# Corpus versus antrum proteins in the stomach of uninfected Mongolian gerbils

Corpus and antrum were sampled separately from the stomachs of uninfected Mongolian gerbils by marking each region on frozen sections, digesting it with trypsin in place and analysing it by label-free LC-MS/MS. The corpus contains acid-secreting parietal cells and pepsinogen-secreting chief cells, whereas the antrum is dominated by mucous cells and has a thick muscular wall.

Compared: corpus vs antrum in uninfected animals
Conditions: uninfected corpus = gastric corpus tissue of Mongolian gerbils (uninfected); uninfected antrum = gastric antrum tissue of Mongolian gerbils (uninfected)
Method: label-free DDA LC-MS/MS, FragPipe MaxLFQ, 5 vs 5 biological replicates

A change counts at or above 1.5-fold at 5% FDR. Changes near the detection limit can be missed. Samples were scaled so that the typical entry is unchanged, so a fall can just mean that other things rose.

Of 1223 proteins compared, 187 were higher and 120 lower in “uninfected corpus” than in “uninfected antrum”.

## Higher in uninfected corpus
gene or accession,description,matched species,fold change,replicates agreeing
XP_021508693.1,potassium-transporting ATPase subunit beta-like,,8.2-fold,5/5
XP_021498020.1,potassium-transporting ATPase alpha chain 1 isoform X1,,6.3-fold,5/5
XP_021484094.1,chloride intracellular channel protein 6,,6.2-fold,5/5
XP_021515022.1,anion exchange protein 2 isoform X1,,6.1-fold,5/5
XP_021492818.1,protein disulfide-isomerase A2,,6-fold,5/5
XP_021482505.1,cordon-bleu protein-like 1,,5.5-fold,5/5
XP_021489810.1,"methylmalonate-semialdehyde dehydrogenase [acylating], mitochondrial",,4.9-fold,5/5
XP_021489123.1,cathepsin D,,4.6-fold,5/5
XP_021514532.1,L-lactate dehydrogenase B chain,,4.2-fold,5/5
XP_021509414.1,isocitrate dehydrogenase,,4.1-fold,5/5
XP_021508326.1,glutathione S-transferase kappa 1 isoform X1,,4-fold,5/5
XP_021483980.1,cytochrome b-c1 complex subunit 7,,3.9-fold,5/5
XP_021492230.1,"fatty acid-binding protein, heart",,3.7-fold,5/5
XP_021487841.1,NADH dehydrogenase [ubiquinone] 1 beta subcomplex subunit 7,,3.6-fold,5/5
XP_021496072.1,"branched-chain-amino-acid aminotransferase, mitochondrial",,3.6-fold,5/5
XP_021496278.1,"isovaleryl-CoA dehydrogenase, mitochondrial",,3.6-fold,5/5
XP_021488478.1,"3-hydroxyisobutyrate dehydrogenase, mitochondrial",,3.6-fold,5/5
XP_021494369.1,"acetyl-CoA acetyltransferase, mitochondrial isoform X1",,3.5-fold,5/5
XP_021519107.1,"acetyl-coenzyme A synthetase 2-like, mitochondrial",,3.5-fold,5/5
XP_021519572.1,fructose-bisphosphate aldolase B,,3.5-fold,5/5
XP_021493515.1,"enoyl-CoA hydratase, mitochondrial",,3.5-fold,5/5
XP_021511366.1,"long-chain specific acyl-CoA dehydrogenase, mitochondrial",,3.4-fold,5/5
XP_021515377.1,"beta-1-syntrophin, partial",,3.4-fold,5/5
XP_021508562.1,NADH dehydrogenase [ubiquinone] 1 alpha subcomplex subunit 7 isoform X2,,3.4-fold,5/5
XP_021497016.1,cytochrome c oxidase subunit 6B1,,3.3-fold,5/5
XP_021498383.1,"lipoamide acyltransferase component of branched-chain alpha-keto acid dehydrogenase complex, mitochondrial",,3.1-fold,5/5
XP_021500105.1,"propionyl-CoA carboxylase alpha chain, mitochondrial isoform X1",,3.1-fold,5/5
XP_021503503.1,NADH dehydrogenase [ubiquinone] 1 alpha subcomplex subunit 12,,3.1-fold,5/5
XP_021508430.1,huntingtin-interacting protein 1-related protein,,3.1-fold,5/5
XP_021501042.1,"hydroxyacyl-coenzyme A dehydrogenase, mitochondrial",,3.1-fold,5/5
XP_021519240.1,cytochrome c oxidase subunit NDUFA4,,3-fold,5/5
XP_021505542.1,"creatine kinase U-type, mitochondrial",,3-fold,5/5
XP_021519247.1,"propionyl-CoA carboxylase beta chain, mitochondrial, partial",,3-fold,5/5
XP_021483601.1,NADH dehydrogenase [ubiquinone] 1 alpha subcomplex subunit 8,,2.9-fold,5/5
XP_021500321.1,"aspartate aminotransferase, cytoplasmic",,2.9-fold,5/5
XP_021512905.1,protein NipSnap homolog 2 isoform X1,,2.9-fold,5/5
XP_021501306.1,"ATP synthase subunit e, mitochondrial",,2.9-fold,5/5
XP_021493274.1,succinate--CoA ligase,,2.8-fold,5/5
XP_021502204.1,"aconitate hydratase, mitochondrial",,2.8-fold,5/5
XP_021491390.1,ezrin,,2.8-fold,5/5
XP_021487433.1,"cytochrome c oxidase subunit 6A1, mitochondrial",,2.8-fold,5/5
XP_021501898.1,epidermal growth factor receptor kinase substrate 8-like protein 2,,2.8-fold,5/5
XP_021497071.1,"succinate-semialdehyde dehydrogenase, mitochondrial",,2.8-fold,5/5
XP_021499669.1,syntaxin-12,,2.8-fold,5/5
XP_021500452.1,NADH dehydrogenase [ubiquinone] 1 beta subcomplex subunit 10,,2.7-fold,5/5
XP_021487622.1,succinate--CoA ligase,,2.7-fold,5/5
XP_021516757.1,NADH dehydrogenase [ubiquinone] iron-sulfur protein 5-like,,2.7-fold,5/5
XP_021491394.1,superoxide dismutase,,2.7-fold,5/5
XP_021516500.1,MICOS complex subunit MIC26,,2.7-fold,5/5
XP_021489794.1,solute carrier family 12 member 2 isoform X1,,2.7-fold,5/5
XP_021488685.1,MICOS complex subunit MIC13,,2.6-fold,5/5
XP_021509873.1,"dihydrolipoyl dehydrogenase, mitochondrial",,2.6-fold,5/5
XP_021487490.1,"short-chain specific acyl-CoA dehydrogenase, mitochondrial",,2.6-fold,5/5
XP_021507388.1,NADH dehydrogenase [ubiquinone] 1 alpha subcomplex subunit 2,,2.6-fold,5/5
XP_021513849.1,NADH dehydrogenase [ubiquinone] 1 beta subcomplex subunit 6,,2.6-fold,5/5
XP_021513175.1,"2-oxoisovalerate dehydrogenase subunit alpha, mitochondrial",,2.6-fold,5/5
XP_021517612.1,glutathione peroxidase 1,,2.6-fold,5/5
XP_021488414.1,cytochrome b-c1 complex subunit 9,,2.6-fold,5/5
XP_021508123.1,succinate--CoA ligase,,2.5-fold,5/5
XP_021517731.1,adipocyte plasma membrane-associated protein,,2.5-fold,5/5
XP_021486365.1,hemoglobin subunit alpha,,2.5-fold,5/5
XP_021484128.1,MICOS complex subunit Mic19,,2.5-fold,5/5
XP_021514705.1,"methylmalonyl-CoA mutase, mitochondrial",,2.5-fold,5/5
XP_021500777.1,isocitrate dehydrogenase,,2.5-fold,5/5
XP_021494794.1,drebrin isoform X1,,2.5-fold,5/5
XP_021487875.1,"glutaryl-CoA dehydrogenase, mitochondrial isoform X1",,2.5-fold,5/5
XP_021483272.1,3-hydroxyacyl-CoA dehydrogenase type-2,,2.5-fold,5/5
XP_021492851.1,"28S ribosomal protein S34, mitochondrial",,2.5-fold,5/5
XP_021483265.1,plasmalemma vesicle-associated protein,,2.5-fold,5/5
Cycs,"Cytochrome c, somatic",Mus musculus,2.5-fold,5/5
XP_021489850.1,"dihydrolipoyllysine-residue succinyltransferase component of 2-oxoglutarate dehydrogenase complex, mitochondrial",,2.5-fold,5/5
XP_021510471.1,"citrate synthase, mitochondrial",,2.5-fold,5/5
XP_021508614.1,"cytochrome b-c1 complex subunit Rieske, mitochondrial",,2.5-fold,5/5
XP_021503790.1,"very long-chain specific acyl-CoA dehydrogenase, mitochondrial isoform X1",,2.5-fold,5/5
XP_021506438.1,long-chain-fatty-acid--CoA ligase 1 isoform X1,,2.4-fold,5/5
YP_008994658.1,cytochrome c oxidase subunit II,,2.4-fold,5/5
XP_021500381.1,"enoyl-CoA delta isomerase 1, mitochondrial",,2.4-fold,5/5
XP_021492430.1,thiosulfate sulfurtransferase,,2.4-fold,5/5
XP_021498829.1,protein kinase C and casein kinase substrate in neurons protein 2 isoform X4,,2.4-fold,5/5
XP_021505803.1,carnitine O-acetyltransferase,,2.4-fold,5/5
XP_021509964.1,kinesin-like protein KIF13B,,2.3-fold,5/5
XP_021501466.1,electron transfer flavoprotein subunit beta,,2.3-fold,5/5
XP_021519537.1,"NAD(P) transhydrogenase, mitochondrial-like",,2.3-fold,5/5
XP_021516741.1,cytochrome c oxidase subunit 6C-2,,2.3-fold,5/5
XP_021488909.1,CLIP-associating protein 1 isoform X11,,2.3-fold,5/5
XP_021514845.1,ankyrin-3 isoform X1,,2.3-fold,5/5
XP_021512842.1,high mobility group nucleosome-binding domain-containing protein 3 isoform X1,,2.2-fold,5/5
XP_021497192.1,"cytochrome c oxidase subunit 4 isoform 1, mitochondrial",,2.2-fold,5/5
XP_021518853.1,"peptidyl-prolyl cis-trans isomerase F, mitochondrial",,2.2-fold,5/5
XP_021514186.1,"fumarate hydratase, mitochondrial-like, partial",,2.2-fold,5/5
XP_021505272.1,"NADH dehydrogenase [ubiquinone] 1 beta subcomplex subunit 8, mitochondrial",,2.2-fold,5/5
XP_021517132.1,MICOS complex subunit Mic60,,2.2-fold,5/5
XP_021488839.1,acyl-CoA dehydrogenase family member 10,,2.2-fold,5/5
XP_021484484.1,"ATP synthase subunit O, mitochondrial",,2.2-fold,5/5
XP_021482561.1,"phosphate carrier protein, mitochondrial isoform X1",,2.2-fold,5/5
XP_021514133.1,"histidine triad nucleotide-binding protein 2, mitochondrial",,2.2-fold,5/5
XP_021497224.1,"aspartate aminotransferase, mitochondrial isoform X1",,2.1-fold,5/5
XP_021506651.1,band 4.1-like protein 1 isoform X5,,2.1-fold,5/5
XP_021519664.1,"28S ribosomal protein S36, mitochondrial",,2.1-fold,5/5
XP_021497108.1,,,2.1-fold,5/5
XP_021511914.1,"electron transfer flavoprotein subunit alpha, mitochondrial",,2.1-fold,5/5
XP_021509721.1,vesicle-associated membrane protein 8,,2.1-fold,5/5
XP_021488350.1,"2-oxoglutarate dehydrogenase, mitochondrial isoform X2",,2.1-fold,5/5
XP_021493016.1,cytochrome b-c1 complex subunit 8,,2.1-fold,5/5
XP_021510002.1,"malate dehydrogenase, cytoplasmic",,2.1-fold,5/5
XP_021514453.1,"ATP synthase F(0) complex subunit B1, mitochondrial",,2.1-fold,5/5
XP_021511268.1,CDGSH iron-sulfur domain-containing protein 1,,2.1-fold,5/5
XP_021493576.1,"ATP synthase subunit g, mitochondrial",,2.1-fold,5/5
XP_021499908.1,peptidyl-prolyl cis-trans isomerase B,,2.1-fold,5/5
XP_021487104.1,"succinate dehydrogenase [ubiquinone] flavoprotein subunit, mitochondrial",,2-fold,5/5
XP_021505393.1,"ES1 protein homolog, mitochondrial",,2-fold,5/5
XP_021491088.1,"ATP synthase subunit d, mitochondrial",,2-fold,5/5
XP_021518856.1,"NADH dehydrogenase [ubiquinone] iron-sulfur protein 4, mitochondrial-like",,2-fold,5/5
XP_021496841.1,"cytochrome c oxidase assembly factor 3 homolog, mitochondrial",,2-fold,5/5
XP_021498801.1,isocitrate dehydrogenase,,2-fold,5/5
XP_021514110.1,carbonic anhydrase 9,,2-fold,5/5
XP_021489913.1,"GTP:AMP phosphotransferase AK3, mitochondrial",,2-fold,5/5
XP_021504951.1,"3-hydroxyisobutyryl-CoA hydrolase, mitochondrial",,1.9-fold,5/5
XP_021519411.1,"fumarate hydratase, mitochondrial, partial",,1.9-fold,5/5
XP_021482607.1,55 kDa erythrocyte membrane protein,,1.9-fold,5/5
XP_021498813.1,ADP-ribosylation factor,,1.9-fold,5/5
XP_021487507.1,"ATP synthase subunit gamma, mitochondrial isoform X1",,1.9-fold,5/5
XP_021515807.1,"succinyl-CoA:3-ketoacid coenzyme A transferase 1, mitochondrial, partial",,1.9-fold,5/5
Slc25a5,ADP/ATP translocase 2,Rattus norvegicus,1.9-fold,5/5
XP_021507246.1,"LETM1 and EF-hand domain-containing protein 1, mitochondrial",,1.9-fold,5/5
XP_021484455.1,"succinate dehydrogenase [ubiquinone] iron-sulfur subunit, mitochondrial",,1.9-fold,5/5
XP_021490456.1,NADH dehydrogenase [ubiquinone] 1 subunit C2,,1.9-fold,5/5
XP_021492860.1,"adenylate kinase 2, mitochondrial isoform X1",,1.8-fold,5/5
XP_021520554.1,tubulin alpha-4A chain,,1.8-fold,5/5
XP_021508370.1,unconventional myosin-XVIIIa-like isoform X1,,1.8-fold,5/5
XP_021496496.1,"NADH dehydrogenase [ubiquinone] iron-sulfur protein 3, mitochondrial",,1.8-fold,5/5
XP_021515044.1,hypoxia up-regulated protein 1,,1.8-fold,5/5
XP_021501272.1,succinate--CoA ligase,,1.8-fold,5/5
XP_021519038.1,"39S ribosomal protein L41, mitochondrial",,1.8-fold,5/5
XP_021495109.1,sodium/potassium-transporting ATPase subunit beta-1,,1.8-fold,5/5
XP_021498024.1,"60 kDa heat shock protein, mitochondrial",,1.8-fold,5/5
XP_021505014.1,"malate dehydrogenase, mitochondrial",,1.8-fold,5/5
XP_021519770.1,dolichyl-diphosphooligosaccharide--protein glycosyltransferase subunit 2 isoform X1,,1.8-fold,5/5
XP_021501429.1,cTAGE family member 5 isoform X1,,1.8-fold,5/5
XP_021493178.1,voltage-dependent anion-selective channel protein 2,,1.8-fold,5/5
XP_021490275.1,"NADH dehydrogenase [ubiquinone] flavoprotein 1, mitochondrial",,1.8-fold,5/5
XP_021497539.1,basigin isoform X1,,1.8-fold,5/5
XP_021502791.1,junctional adhesion molecule A,,1.7-fold,5/5
XP_021503722.1,"3-ketoacyl-CoA thiolase B, peroxisomal-like",,1.7-fold,5/5
RAB11A,Ras-related protein Rab-11A,Canis lupus,1.7-fold,5/5
XP_021508623.1,lipopolysaccharide-responsive and beige-like anchor protein isoform X1,,1.7-fold,5/5
XP_021484979.1,MICOS complex subunit MIC27,,1.7-fold,5/5
XP_021500361.1,serine/threonine-protein kinase 24 isoform X1,,1.7-fold,5/5
XP_021498793.1,nucleoside diphosphate kinase B,,1.7-fold,5/5
XP_021514482.1,"cytochrome c1, heme protein, mitochondrial",,1.7-fold,5/5
XP_021507099.1,clathrin interactor 1 isoform X3,,1.7-fold,5/5
XP_021500122.1,"medium-chain specific acyl-CoA dehydrogenase, mitochondrial",,1.7-fold,5/5
XP_021496502.1,protein kinase C and casein kinase substrate in neurons protein 3 isoform X1,,1.7-fold,5/5
XP_021514145.1,peroxisomal bifunctional enzyme,,1.7-fold,5/5
XP_021516808.1,"carnitine O-palmitoyltransferase 2, mitochondrial",,1.7-fold,5/5
XP_021497943.1,"peroxiredoxin-5, mitochondrial",,1.7-fold,5/5
XP_021515984.1,integrin alpha-6,,1.6-fold,5/5
XP_021513965.1,protein 4.1 isoform X1,,1.6-fold,5/5
XP_021517331.1,calponin-3,,1.6-fold,5/5
XP_021503007.1,"pyruvate dehydrogenase E1 component subunit beta, mitochondrial",,1.6-fold,5/5
XP_021494560.1,voltage-dependent anion-selective channel protein 1,,1.6-fold,5/5
XP_021498882.1,plasma membrane calcium-transporting ATPase 1 isoform X1,,1.6-fold,5/5
XP_021509034.1,"stress-70 protein, mitochondrial",,1.6-fold,5/5
XP_021482191.1,"apoptosis-inducing factor 1, mitochondrial isoform X1",,1.6-fold,5/5
XP_021509715.1,"protein transport protein Sec24D-like, partial",,1.6-fold,5/5
XP_021518940.1,"cytochrome b-c1 complex subunit 1, mitochondrial",,1.5-fold,5/5
XP_021504186.1,"NADH-ubiquinone oxidoreductase 75 kDa subunit, mitochondrial",,1.5-fold,5/5
XP_021494482.1,dolichyl-diphosphooligosaccharide--protein glycosyltransferase subunit 1,,1.5-fold,5/5
XP_021493434.1,"ATP synthase subunit beta, mitochondrial",,1.5-fold,5/5
XP_021513608.1,"3-ketoacyl-CoA thiolase, mitochondrial",,1.5-fold,5/5
XP_021504302.1,general vesicular transport factor p115 isoform X1,,1.5-fold,5/5

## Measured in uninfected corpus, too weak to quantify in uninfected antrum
id,protein,replicates detected
XP_021495684.1,gastricsin,5/5
XP_021510123.1,monocarboxylate transporter 2,5/5
XP_021491837.1,alpha-2-HS-glycoprotein,4/5
XP_021513616.1,protein MAL2,5/5
XP_021486195.1,"NAD(P) transhydrogenase, mitochondrial-like, partial",5/5
XP_021508391.1,"succinyl-CoA:3-ketoacid coenzyme A transferase 1, mitochondrial-like",5/5
XP_021514767.1,"thioredoxin-dependent peroxide reductase, mitochondrial",5/5
XP_021484488.1,potassium voltage-gated channel subfamily E member 2,5/5
XP_021490880.1,signal peptidase complex subunit 1,4/5
XP_021516240.1,aquaporin-4 isoform X1,5/5
XP_021517063.1,"hydroxyacid-oxoacid transhydrogenase, mitochondrial isoform X1",5/5
XP_021500144.1,"citrate lyase subunit beta-like protein, mitochondrial",5/5
XP_021489775.1,retinoic acid-induced protein 3,5/5
XP_021510644.1,"ubiquinone biosynthesis protein COQ9, mitochondrial",5/5
NP_001119520.1,translation machinery-associated protein 7,4/5
XP_021485696.1,aldo-keto reductase family 1 member C13-like,5/5

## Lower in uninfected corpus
gene or accession,protein name,organism,fold change,replicates agreeing
XP_021488604.1,tubulin polymerization-promoting protein family member 3,,4.7-fold,5/5
XP_021500376.1,"GDP-mannose 4,6 dehydratase, partial",,3.8-fold,3/3
XP_021513898.1,asporin,,3.4-fold,5/5
XP_021498494.1,adenylyl cyclase-associated protein 2 isoform X1,,3.4-fold,4/4
XP_021484080.1,"voltage-dependent calcium channel subunit alpha-2/delta-1-like, partial",,3.3-fold,4/4
XP_021498774.1,"acyl-CoA synthetase family member 2, mitochondrial, partial",,3.3-fold,4/4
XP_021490808.1,aldose reductase-related protein 2,,3.2-fold,5/5
XP_021511469.1,alcohol dehydrogenase 1,,3.2-fold,5/5
XP_021515822.1,integrin alpha-7 isoform X1,,3.1-fold,4/4
XP_021509354.1,gelsolin isoform X1,,3-fold,5/5
XP_021514687.1,PDZ and LIM domain protein 3,,3-fold,5/5
XP_021487307.1,acylcarnitine hydrolase-like isoform X1,,2.9-fold,4/4
XP_021489884.1,monocarboxylate transporter 1,,2.9-fold,5/5
XP_021498719.1,serum deprivation-response protein,,2.9-fold,5/5
XP_021503187.1,supervillin isoform X8,,2.9-fold,4/4
XP_021483629.1,biglycan,,2.9-fold,5/5
XP_021503483.1,periostin isoform X1,,2.7-fold,5/5
XP_021507909.1,smoothelin isoform X2,,2.7-fold,5/5
XP_021488026.1,"hydroxymethylglutaryl-CoA synthase, mitochondrial",,2.7-fold,4/4
XP_021489229.1,chondroitin sulfate proteoglycan 4,,2.7-fold,5/5
XP_021511498.1,collagen alpha-1(II) chain isoform X1,,2.6-fold,5/5
XP_021491177.1,"5'(3')-deoxyribonucleotidase, cytosolic type isoform X2",,2.6-fold,3/3
XP_021496865.1,membrane primary amine oxidase,,2.6-fold,5/5
NP_001102954.1,myosin light polypeptide 6,,2.5-fold,5/5
XP_021498195.1,myosin-10 isoform X1,,2.5-fold,5/5
XP_021516235.1,palladin isoform X1,,2.5-fold,5/5
XP_021492353.1,leiomodin-1,,2.5-fold,5/5
XP_021490888.1,inter-alpha-trypsin inhibitor heavy chain H1 isoform X2,,2.5-fold,3/3
XP_021489310.1,protein enabled homolog isoform X1,,2.4-fold,4/4
MYL9,Myosin regulatory light polypeptide 9,Pongo abelii,2.4-fold,2/2
XP_021513900.1,mimecan,,2.4-fold,5/5
XP_021490309.1,"myosin light chain kinase, smooth muscle isoform X2",,2.3-fold,3/3
XP_021511244.1,epoxide hydrolase 1,,2.3-fold,5/5
XP_021501729.1,coronin-1C,,2.3-fold,5/5
XP_021510744.1,protein kinase C delta-binding protein,,2.3-fold,5/5
XP_021511969.1,serpin H1,,2.3-fold,5/5
XP_021503634.1,"aldehyde dehydrogenase X, mitochondrial",,2.3-fold,3/3
XP_021497845.1,vasodilator-stimulated phosphoprotein isoform X1,,2.3-fold,5/5
XP_021503753.1,N-acetylgalactosaminyltransferase 7 isoform X1,,2.3-fold,4/4
XP_021511688.1,sarcolemmal membrane-associated protein isoform X1,,2.2-fold,5/5
XP_021482884.1,tubulin beta-6 chain,,2.2-fold,5/5
XP_021507233.1,fibronectin isoform X7,,2.2-fold,5/5
XP_021490787.1,"lipoma-preferred partner, partial",,2.2-fold,5/5
XP_021517416.1,"delta-sarcoglycan, partial",,2.2-fold,4/4
XP_021496875.1,polymerase I and transcript release factor,,2.2-fold,5/5
XP_021508328.1,annexin A2,,2.2-fold,5/5
XP_006984342.1,caveolin-1,,2.2-fold,5/5
XP_021513098.1,collagen alpha-3(VI) chain isoform X2,,2.2-fold,5/5
XP_021503691.1,villin-like protein isoform X1,,2.2-fold,5/5
XP_021488798.1,collagen alpha-2(VI) chain,,2.2-fold,5/5
XP_021491611.1,coronin-1A,,2.2-fold,3/3
XP_021488807.1,collagen alpha-1(VI) chain,,2.1-fold,5/5
XP_021519106.1,"glycogen phosphorylase, brain form-like, partial",,2.1-fold,5/5
XP_021491468.1,integrin beta-4 isoform X2,,2.1-fold,3/3
XP_021508759.1,plastin-1,,2.1-fold,5/5
XP_021484880.1,CD44 antigen,,2.1-fold,2/2
XP_021514346.1,plectin isoform X13,,2.1-fold,5/5
XP_021501594.1,beta-sarcoglycan,,2.1-fold,3/3
XP_021509336.1,leukocyte elastase inhibitor,,2.1-fold,5/5
XP_021498648.1,vinculin isoform X1,,2-fold,5/5
XP_021499799.1,microtubule-associated protein 1B,,2-fold,5/5
XP_021501852.1,plakophilin-3 isoform X1,,2-fold,5/5
XP_021518396.1,sulfotransferase 1C2,,2-fold,5/5
XP_021509531.1,5'-nucleotidase,,2-fold,3/3
XP_021501345.1,band 4.1-like protein 2 isoform X1,,1.9-fold,5/5
XP_021491125.1,,,1.9-fold,5/5
XP_021507051.1,basic leucine zipper and W2 domain-containing protein 2,,1.9-fold,3/3
XP_021494005.1,collagen alpha-1(V) chain isoform X1,,1.9-fold,5/5
XP_021488362.1,adipocyte enhancer-binding protein 1 isoform X1,,1.9-fold,2/2
XP_021514240.1,epiplakin,,1.9-fold,5/5
XP_021488727.1,sorbin and SH3 domain-containing protein 1 isoform X4,,1.9-fold,5/5
XP_021497853.1,basal cell adhesion molecule,,1.9-fold,3/3
XP_021519595.1,protein-glutamine gamma-glutamyltransferase 2,,1.9-fold,5/5
XP_021503688.1,collagen alpha-2(V) chain,,1.9-fold,5/5
XP_021482434.1,microtubule-associated protein RP/EB family member 2,,1.9-fold,5/5
XP_021493972.1,talin-2 isoform X2,,1.9-fold,5/5
XP_021510354.1,dihydropyrimidinase-related protein 2 isoform X1,,1.9-fold,5/5
XP_021497476.1,"ferrochelatase, mitochondrial isoform X1",,1.9-fold,3/3
XP_021481951.1,"keratin, type I cytoskeletal 19",,1.8-fold,5/5
XP_021489306.1,calpain-2 catalytic subunit,,1.8-fold,5/5
XP_021496187.1,"acetyl-coenzyme A synthetase, cytoplasmic isoform X1",,1.8-fold,5/5
XP_021504614.1,programmed cell death protein 4,,1.8-fold,5/5
PAFAH1B1,Platelet-activating factor acetylhydrolase IB subunit beta,Felis catus,1.8-fold,3/3
XP_021483297.1,vimentin,,1.8-fold,5/5
XP_021489475.1,prolargin,,1.8-fold,5/5
XP_021510931.1,cysteine-rich protein 2,,1.8-fold,5/5
XP_021498041.1,PRA1 family protein 3,,1.8-fold,5/5
XP_021504663.1,plasminogen activator inhibitor 1 RNA-binding protein isoform X1,,1.8-fold,5/5
XP_021488044.1,"6-phosphogluconate dehydrogenase, decarboxylating",,1.8-fold,5/5
XP_021515508.1,bifunctional 3'-phosphoadenosine 5'-phosphosulfate synthase 2 isoform X1,,1.8-fold,5/5
XP_021508209.1,annexin A1,,1.8-fold,5/5
XP_021510454.1,extended synaptotagmin-1,,1.8-fold,5/5
XP_021514527.1,decorin,,1.7-fold,5/5
XP_021519150.1,lumican,,1.7-fold,5/5
XP_021482611.1,Golgi-associated plant pathogenesis-related protein 1,,1.7-fold,3/3
XP_021486809.1,adenine phosphoribosyltransferase,,1.7-fold,5/5
XP_021482429.1,"collagen alpha-1(XII) chain, partial",,1.7-fold,5/5
XP_021513163.1,cytochrome P450 2S1 isoform X1,,1.7-fold,5/5
XP_021497300.1,collagen alpha-1(I) chain,,1.7-fold,5/5
XP_021506511.1,collagen alpha-2(I) chain,,1.7-fold,5/5
XP_021507343.1,reticulon-4 isoform X1,,1.6-fold,5/5
XP_021504379.1,echinoderm microtubule-associated protein-like 4 isoform X1,,1.6-fold,3/3
XP_021499025.1,dual specificity mitogen-activated protein kinase kinase 4 isoform X1,,1.6-fold,5/5
XP_021493105.1,fatty acid synthase,,1.6-fold,5/5
XP_021499362.1,alpha-adducin isoform X1,,1.6-fold,5/5
XP_021512397.1,LIM and senescent cell antigen-like-containing domain protein 1 isoform X4,,1.6-fold,5/5
XP_021490260.1,annexin A6 isoform X2,,1.6-fold,5/5
XP_021489939.1,phosphatidylinositol transfer protein alpha isoform isoform X1,,1.6-fold,5/5
XP_011735389.1,ras-related protein Rap-1A isoform X3,,1.6-fold,5/5
XP_021511514.1,"tenascin-X-like, partial",,1.6-fold,5/5
XP_021511562.1,heat shock 70 kDa protein 1A isoform X1,,1.6-fold,5/5
XP_021507239.1,bifunctional purine biosynthesis protein PURH,,1.6-fold,5/5
XP_021508775.1,"myoferlin, partial",,1.5-fold,4/4
XP_021518919.1,zinc finger protein 22,,1.5-fold,4/4
XP_021493656.1,E3 ubiquitin-protein ligase NEDD4 isoform X1,,1.5-fold,5/5
NP_001178526.1,pre-mRNA-splicing factor ATP-dependent RNA helicase DHX15,,1.5-fold,5/5
XP_021515490.1,aspartyl/asparaginyl beta-hydroxylase isoform X1,,1.5-fold,5/5
XP_021501442.1,protein transport protein Sec23A,,1.5-fold,5/5

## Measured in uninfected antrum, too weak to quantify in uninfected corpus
gene or accession,description,replicates detected
XP_021510605.1,protein stum homolog,4/5
XP_021497799.1,creatine kinase M-type,5/5

Corpus-enriched proteins include the H+/K+ ATPase subunits, chloride intracellular channel 6 and anion exchanger 2, which all belong to the acid-secretion machinery. Gastricsin is detected only in corpus, and mitochondrial enzymes of branched-chain amino acid and fatty acid breakdown are also enriched there. Antrum-enriched proteins are largely smooth muscle and extracellular matrix components such as smoothelin, leiomodin-1, asporin, biglycan and periostin, so part of that side reflects a larger share of muscle and connective tissue in the antrum samples.